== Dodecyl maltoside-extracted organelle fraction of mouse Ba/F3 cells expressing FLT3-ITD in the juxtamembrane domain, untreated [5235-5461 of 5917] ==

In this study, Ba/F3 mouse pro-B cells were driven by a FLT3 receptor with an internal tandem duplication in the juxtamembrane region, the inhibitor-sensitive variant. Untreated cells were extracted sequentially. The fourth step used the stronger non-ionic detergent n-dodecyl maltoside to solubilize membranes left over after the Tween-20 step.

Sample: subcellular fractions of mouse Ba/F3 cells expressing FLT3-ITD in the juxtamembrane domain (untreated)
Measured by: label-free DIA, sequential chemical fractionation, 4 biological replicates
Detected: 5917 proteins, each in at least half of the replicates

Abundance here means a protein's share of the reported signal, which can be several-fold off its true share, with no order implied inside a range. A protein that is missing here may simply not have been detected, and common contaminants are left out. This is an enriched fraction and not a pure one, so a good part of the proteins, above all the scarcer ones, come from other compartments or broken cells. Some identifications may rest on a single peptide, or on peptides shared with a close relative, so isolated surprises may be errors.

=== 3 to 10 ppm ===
gene	accession	protein name	annotated in
Abl1	P00520	Tyrosine-protein kinase ABL1	cytoplasm and cytoskeleton
Ampd3	O08739	AMP deaminase 3	
Arhgap25	Q8BYW1	Rho GTPase-activating protein 25	
Bap1	Q99PU7	Ubiquitin carboxyl-terminal hydrolase BAP1	cytoplasm and nucleus
Cc2d1b	Q8BRN9	Coiled-coil and C2 domain-containing protein 1B	nucleus
Cnot8	Q9D8X5	CCR4-NOT transcription complex subunit 8	cytoplasm and nucleus
Dennd6a	Q8BH65	Protein DENND6A	recycling endosome and cytoplasm
Diaph3	Q9Z207	Protein diaphanous homolog 3	cytoplasm and nucleus
Dram2	Q9CR48	DNA damage-regulated autophagy modulator protein 2	lysosome and photoreceptor inner segment
Eml3	Q8VC03	Echinoderm microtubule-associated protein-like 3	cytoplasm and cytoskeleton
Eppk1	Q8R0W0	Epiplakin	cytoplasm and cytoskeleton
Fanci	Q8K368	Fanconi anemia group I protein homolog	nucleus and cytoplasm
Fnbp4	Q6ZQ03	Formin-binding protein 4	
Ints6	Q6PCM2	Integrator complex subunit 6	nucleus and chromosome
Lgals3	P16110	Galectin-3	cytoplasm and nucleus
Map2k4	P47809	Dual specificity mitogen-activated protein kinase kinase 4	cytoplasm and nucleus
Parg	O88622	Poly(ADP-ribose) glycohydrolase	nucleus
Prmt6	Q6NZB1	Protein arginine N-methyltransferase 6	nucleus
Pycr3	Q9DCC4	Pyrroline-5-carboxylate reductase 3	cytoplasm
Rgs18	Q99PG4	Regulator of G-protein signaling 18	cytoplasm
Samhd1	Q60710	Deoxynucleoside triphosphate triphosphohydrolase SAMHD1	nucleus and chromosome
Scrn2	Q8VCA8	Secernin-2	
Tjp2	Q9Z0U1	Tight junction protein 2	cell junction and adherens junction

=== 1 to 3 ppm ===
gene name	accession	protein name	annotated in
1810022K09Rik	1810022K09Rik		
Abcc10	Q8R4P9	ATP-binding cassette sub-family C member 10	cell membrane and basolateral cell membrane
Abcf3	Q8K268	ATP-binding cassette sub-family F member 3	
Acat2	Q8CAY6	Acetyl-CoA acetyltransferase, cytosolic	cytoplasm and cytosol
Akap8l	Q9R0L7	A-kinase anchor protein 8-like	nucleus and pml body
Akt1s1	Q9D1F4	Proline-rich AKT1 substrate 1	cytoplasm and cytosol
Akt2	Q60823	RAC-beta serine/threonine-protein kinase	cytoplasm and nucleus
Anapc4	Q91W96	Anaphase-promoting complex subunit 4	nucleus
Ankhd1	Ankhd1		
Ap5z1	Q3U829	AP-5 complex subunit zeta-1	cytoplasm and nucleus
Apobec3	Q99J72	DNA dC->dU-editing enzyme APOBEC-3	cytoplasm
Arhgef6	Q8K4I3	Rho guanine nucleotide exchange factor 6	cell projection and lamellipodium
Arl6ip6	Q8BH07	ADP-ribosylation factor-like protein 6-interacting protein 6	nucleus
Asf1a	Q9CQE6	Histone chaperone ASF1A	nucleus and chromosome
Atg4b	Q8BGE6	Cysteine protease ATG4B	cytoplasm and cytosol
Bcl7b	Q921K9	B-cell CLL/lymphoma 7 protein family member B	
Bora	Q8BS90	Protein aurora borealis	
Brd2	Q7JJ13	Bromodomain-containing protein 2	nucleus and chromosome
Brk1	Q91VR8	Protein BRICK1	cytoplasm and cytoskeleton
C1rl	Q3UZ09	Complement C1r subcomponent-like protein	secreted
Cactin	Q9CS00	Splicing factor Cactin	nucleus and cytoplasm
Card9	A2AIV8	Caspase recruitment domain-containing protein 9	cytoplasm
Casc3	Q8K3W3	Protein CASC3	cytoplasm and perinuclear region
Ccdc43	Q9CR29	Coiled-coil domain-containing protein 43	
Ccdc69	Q3TCJ8	Coiled-coil domain-containing protein 69	cytoplasm and cytoskeleton
Ccdc71l	Ccdc71l		
Ccm2	Q8K2Y9	Cerebral cavernous malformations protein 2 homolog	cytoplasm
Cd200r1	Q9ES57	Cell surface glycoprotein CD200 receptor 1	cell membrane
Cdr2	P97817	Cerebellar degeneration-related protein 2	
Cenpa	O35216	Histone H3-like centromeric protein A	nucleus and chromosome
Cep131	Q62036	Centrosomal protein of 131 kDa	cytoplasm and cytoskeleton
Cfdp1	O88271	Craniofacial development protein 1	chromosome and centromere
Chd2	E9PZM4	Chromodomain-helicase-DNA-binding protein 2	nucleus
Cit	P49025	Citron Rho-interacting kinase	cytoplasm
Cmss1	Q9CZT6	Protein CMSS1	
Cnot4	Q8BT14	CCR4-NOT transcription complex subunit 4	cytoplasm and nucleus
Col1a1	P11087	Collagen alpha-1(I) chain	secreted and extracellular space
Cwc22	Q8C5N3	Pre-mRNA-splicing factor CWC22 homolog	nucleus
Daxx	O35613	Death domain-associated protein 6	cytoplasm and nucleus
Dcaf4	Dcaf4		
Diexf	Diexf		
Dipk1b	Q99ML4	Divergent protein kinase domain 1B	endoplasmic reticulum
Dnajb2	Q9QYI5	DnaJ homolog subfamily B member 2	cytoplasm and nucleus
Dnase1l1	Q9D7J6	Deoxyribonuclease-1-like 1	endoplasmic reticulum
Dpcd	Q8BPA8	Protein DPCD	
Dpp9	Q8BVG4	Dipeptidyl peptidase 9	cytoplasm and cytosol
Dst	Q91ZU6	Dystonin	cytoplasm and cytoskeleton
Dtnbp1	Q91WZ8	Dysbindin	cytoplasm and cytoplasmic vesicle membrane
Dtx3l	Q3UIR3	E3 ubiquitin-protein ligase DTX3L	cytoplasm and nucleus
Dusp23	Q6NT99	Dual specificity protein phosphatase 23	cytoplasm and cytosol
Dusp4	Q8BFV3	Dual specificity protein phosphatase 4	nucleus
Ehbp1l1	Q99MS7	EH domain-binding protein 1-like protein 1	endosome and recycling endosome
Eif1	P48024	Eukaryotic translation initiation factor 1	cytoplasm
Eif2b1	Q99LC8	Translation initiation factor eIF2B subunit alpha	cytoplasm and cytosol
Elovl6	Q920L5	Very long chain fatty acid elongase 6	endoplasmic reticulum
Esco2	Q8CIB9	N-acetyltransferase ESCO2	nucleus and chromosome
Faim	Q9WUD8	Fas apoptotic inhibitory molecule 1	cytoplasm
Fam171a2	A2A699	Protein FAM171A2	membrane
Fam32a	Q9CR80	Protein FAM32A	nucleus
Fam98c	Fam98c		
Fancd2	Q80V62	Fanconi anemia group D2 protein homolog	nucleus
Fbxl4	Q8BH70	F-box/LRR-repeat protein 4	cytoplasm and nucleus
Fbxw11	Q5SRY7	F-box/WD repeat-containing protein 11	cytoplasm and nucleus
Fn1	P11276	Fibronectin	secreted and extracellular space
Galk2	Q68FH4	N-acetylgalactosamine kinase	
Gclc	P97494	Glutamate--cysteine ligase catalytic subunit	
Gid8	Q9D7M1	Glucose-induced degradation protein 8 homolog	cytoplasm and nucleus
Glmn	Q8BZM1	Glomulin	
Gpalpp1	Q69ZC8	GPALPP motifs-containing protein 1	
Gpatch8	A2A6A1	G patch domain-containing protein 8	
Gpr141	Q7TQP0	Probable G-protein coupled receptor 141	cell membrane
Gstt3	Q99L20	Glutathione S-transferase theta-3	cytoplasm
Gtf2h1	Q9DBA9	General transcription factor IIH subunit 1	nucleus
Haspin	Q9Z0R0	Serine/threonine-protein kinase haspin	nucleus and chromosome
Haus5	Q9D786	HAUS augmin-like complex subunit 5	cytoplasm and cytoskeleton
Hyal2	O35632	Hyaluronidase-2	cell membrane
Ikzf1	Q03267	DNA-binding protein Ikaros	nucleus and cytoplasm
Il2rg	P34902	Cytokine receptor common subunit gamma	cell membrane and cell surface
Immp2l	Q8BPT6	Mitochondrial inner membrane protease subunit 2	mitochondrion
Ints10	Q8K2A7	Integrator complex subunit 10	nucleus
Iqsec1	Q8R0S2	IQ motif and SEC7 domain-containing protein 1	cytoplasm and nucleus
Jmjd6	Q9ERI5	Bifunctional arginine demethylase and lysyl-hydroxylase JMJD6	nucleus and nucleoplasm
Kdelc2	Kdelc2		
Kdm4c	Q8VCD7	Lysine-specific demethylase 4C	nucleus
Kmt2a	P55200	Histone-lysine N-methyltransferase 2A	nucleus
Knstrn	Q9D9Z1	Small kinetochore-associated protein	nucleus and chromosome
Ldb1	P70662	LIM domain-binding protein 1	nucleus
Lrig2	Q52KR2	Leucine-rich repeats and immunoglobulin-like domains protein 2	cell membrane and cytoplasm
Ly96	Q9JHF9	Lymphocyte antigen 96	secreted and extracellular space
Lyl1	P27792	Protein lyl-1	nucleus
Lyrm7	Q9DA03	Complex III assembly factor LYRM7	mitochondrion
Manea	Q6NXH2	Glycoprotein endo-alpha-1,2-mannosidase	Golgi
Map3k20	Q9ESL4	Mitogen-activated protein kinase kinase kinase 20	cytoplasm and nucleus
Marveld1	Q7TQJ1	MARVEL domain-containing protein 1	cell membrane and nucleus
Mecp2	Q9Z2D6	Methyl-CpG-binding protein 2	nucleus
Med21	Q9CQ39	Mediator of RNA polymerase II transcription subunit 21	nucleus
Mlh1	Q9JK91	DNA mismatch repair protein Mlh1	nucleus and chromosome
Morc3	F7BJB9	MORC family CW-type zinc finger protein 3	nucleus and nucleoplasm
Mpo	P11247	Myeloperoxidase	lysosome
Ms4a3	Q920C4	Membrane-spanning 4-domains subfamily A member 3	membrane
Mtmr12	Q80TA6	Myotubularin-related protein 12	cytoplasm and sarcoplasmic reticulum
Myh7b	A2AQP0	Myosin-7B	membrane
Myo5a	Q99104	Unconventional myosin-Va	
Neu3	Q9JMH7	Sialidase-3	cell membrane and membrane
Nfatc2ip	O09130	NFATC2-interacting protein	nucleus and cytoplasm
Nktr	P30415	NK-tumor recognition protein	cell membrane
Nprl3	Q8VIJ8	GATOR1 complex protein NPRL3	lysosome
Nsd2	Q8BVE8	Histone-lysine N-methyltransferase NSD2	nucleus and chromosome
Nthl1	O35980	Endonuclease III-like protein 1	nucleus and mitochondrion
Odf2l	Q9D478	Protein BCAP	cytoplasm and cytoskeleton
Oga	Q9EQQ9	Protein O-GlcNAcase	cytoplasm and nucleus
Orc3	Q9JK30	Origin recognition complex subunit 3	nucleus and chromosome
Otud6b	Q8K2H2	Deubiquitinase OTUD6B	
Pacs1	Q8K212	Phosphofurin acidic cluster sorting protein 1	Golgi
Papola	Q61183	Poly(A) polymerase alpha	nucleus
Parp3	Q3ULW8	Protein mono-ADP-ribosyltransferase PARP3	nucleus and chromosome
Phactr4	Q501J7	Phosphatase and actin regulator 4	cytoplasm and cell projection
Phf10	Q9D8M7	PHD finger protein 10	nucleus
Phf8	Q80TJ7	Histone lysine demethylase PHF8	nucleus and nucleolus
Phrf1	A6H619	PHD and RING finger domain-containing protein 1	
Pik3r1	P26450	Phosphatidylinositol 3-kinase regulatory subunit alpha	
Pinx1	Q9CZX5	PIN2/TERF1-interacting telomerase inhibitor 1	nucleus and nucleolus
Pkn2	Q8BWW9	Serine/threonine-protein kinase N2	cytoplasm and nucleus
Pold2	O35654	DNA polymerase delta subunit 2	nucleus
Pole4	Q9CQ36	DNA polymerase epsilon subunit 4	nucleus
Pom121	Q8K3Z9	Nuclear envelope pore membrane protein POM 121	nucleus and nuclear pore complex
Pop7	Q9DCH2	Ribonuclease P protein subunit p20	nucleus and nucleolus
Ppp2r2d	Q925E7	Serine/threonine-protein phosphatase 2A 55 kDa regulatory subunit B delta isoform	cytoplasm
Ppp4r3b	Q922R5	Serine/threonine-protein phosphatase 4 regulatory subunit 3B	cytoplasm and cytoskeleton
Prpf18	Q8BM39	Pre-mRNA-splicing factor 18	nucleus
Psmd9	Q9CR00	26S proteasome non-ATPase regulatory subunit 9	
Rb1	P13405	Retinoblastoma-associated protein	nucleus and cytoplasm
Rb1cc1	Q9ESK9	RB1-inducible coiled-coil protein 1	nucleus and cytoplasm
Rbm12b2	Q66JV4	RNA-binding protein 12B-B	
Relch	Q148V7	RAB11-binding protein RELCH	recycling endosome and Golgi
Ric8a	Q3TIR3	Chaperone Ric-8A	cytoplasm and cell cortex
Rin3	P59729	Ras and Rab interactor 3	cytoplasm and cytoplasmic vesicle
Riok3	Q9DBU3	Serine/threonine-protein kinase RIO3	cytoplasm
Rnf125	Q9D9R0	E3 ubiquitin-protein ligase RNF125	Golgi
Rnf34	Q99KR6	E3 ubiquitin-protein ligase RNF34	cell membrane and endomembrane system
Rraga	Q80X95	Ras-related GTP-binding protein A	cytoplasm and nucleus
RtcA	Q9D7H3	RNA 3'-terminal phosphate cyclase	nucleus and nucleoplasm
Rtfdc1	Rtfdc1		
Sap30	O88574	Histone deacetylase complex subunit SAP30	nucleus
Satb2	Q8VI24	DNA-binding protein SATB2	nucleus
Sbk2	P0C5K1	Serine/threonine-protein kinase SBK2	
Scyl3	Q9DBQ7	Protein-associating with the carboxyl-terminal domain of ezrin	cytoplasm and Golgi
Serinc5	Q8BHJ6	Serine incorporator 5	cell membrane
Serpine1	P22777	Plasminogen activator inhibitor 1	secreted
Setd3	Q91WC0	Actin-histidine N-methyltransferase	cytoplasm and nucleus
Sgo2	Sgo2		
Sh3bp1	P55194	SH3 domain-binding protein 1	cell projection and cell junction
Shoc2	O88520	Leucine-rich repeat protein SHOC-2	cytoplasm and nucleus
Slc25a35	Q5SWT3	Solute carrier family 25 member 35	mitochondrion
Slc26a2	Q62273	Sulfate transporter	cell membrane and apical cell membrane
Slc43a3	A2AVZ9	Equilibrative nucleobase transporter 1	basolateral cell membrane
Smarca2	Q6DIC0	SWI/SNF-related matrix-associated actin-dependent regulator of chromatin subfamily A member 2	nucleus
Smn1	P97801	Survival motor neuron protein	nucleus and gem
Sp100	O35892	Nuclear autoantigen Sp-100	nucleus and pml body
Spg11	Q3UHA3	Spatacsin	cytoplasm and cytosol
Sphk2	Q9JIA7	Sphingosine kinase 2	lysosome and cytoplasm
Ss18	Q62280	Protein SSXT	nucleus
Stat5a	P42230	Signal transducer and activator of transcription 5A	cytoplasm and nucleus
Stk25	Q9Z2W1	Serine/threonine-protein kinase 25	cytoplasm and Golgi
Suv39h1	O54864	Histone-lysine N-methyltransferase SUV39H1	nucleus and nucleoplasm
Tab2	Q99K90	TGF-beta-activated kinase 1 and MAP3K7-binding protein 2	membrane and endosome membrane
Taf12	Q8VE65	Transcription initiation factor TFIID subunit 12	nucleus
Tbc1d10b	Q8BHL3	TBC1 domain family member 10B	cytoplasm
Tctn3	Q8R2Q6	Tectonic-3	membrane
Telo2	Q9DC40	Telomere length regulation protein TEL2 homolog	cytoplasm and membrane
Terf2	O35144	Telomeric repeat-binding factor 2	nucleus and chromosome
Thap11	Q9JJD0	THAP domain-containing protein 11	nucleus and cytoplasm
Tigar	Q8BZA9	Fructose-2,6-bisphosphatase TIGAR	cytoplasm and nucleus
Tipin	Q91WA1	TIMELESS-interacting protein	cytoplasm and nucleus
Tjap1	Q9DCD5	Tight junction-associated protein 1	Golgi and cell junction
Tmc5	Q32NZ6	Transmembrane channel-like protein 5	membrane
Tmc8	Q7TN58	Transmembrane channel-like protein 8	endoplasmic reticulum and Golgi
Tmem39b	Q810L4	Transmembrane protein 39B	endoplasmic reticulum
Tmem60	Q8K174	Transmembrane protein 60	membrane
Tnrc6a	Q3UHK8	Trinucleotide repeat-containing gene 6A protein	cytoplasm and p-body
Top3a	O70157	DNA topoisomerase 3-alpha	mitochondrion
Trim24	Q64127	Transcription intermediary factor 1-alpha	nucleus and cytoplasm
Ttc27	Q8CD92	Tetratricopeptide repeat protein 27	
Ttyh2	Q3TH73	Protein tweety homolog 2	cell membrane
Txndc9	Q9CQ79	Thioredoxin domain-containing protein 9	cytoplasm and nucleus
Ube3b	Q9ES34	Ubiquitin-protein ligase E3B	postsynaptic density
Ugdh	O70475	UDP-glucose 6-dehydrogenase	
Upf3b	Upf3b		
Usf2	Q64705	Upstream stimulatory factor 2	nucleus
Usp30	Q3UN04	Ubiquitin carboxyl-terminal hydrolase 30	mitochondrion
Usp4	P35123	Ubiquitin carboxyl-terminal hydrolase 4	cytoplasm and nucleus
Wbp1l	Q8BGW2	WW domain binding protein 1-like	membrane
Wdr24	Q8CFJ9	GATOR2 complex protein WDR24	lysosome
Wdr37	Q8CBE3	WD repeat-containing protein 37	cytoplasm and nucleus
Wdr76	A6PWY4	WD repeat-containing protein 76	
Xpc	P51612	DNA repair protein complementing XP-C cells homolog	nucleus and chromosome
Yipf1	Q91VU1	Protein YIPF1	Golgi and late endosome membrane
Ypel5	P62700	Protein yippee-like 5	nucleus and cytoplasm
Zbtb8os	Q505B7	Protein archease	
Zfand1	Q8BFR6	AN1-type zinc finger protein 1	cytoplasm and stress granule
Zfc3h1	Zfc3h1		
Zfyve26	Q5DU37	Zinc finger FYVE domain-containing protein 26	cytoplasm and cytoskeleton
Znf280c	Q6P3Y5	Zinc finger protein 280C	nucleus
Znrf1	Q91V17	E3 ubiquitin-protein ligase ZNRF1	endosome and lysosome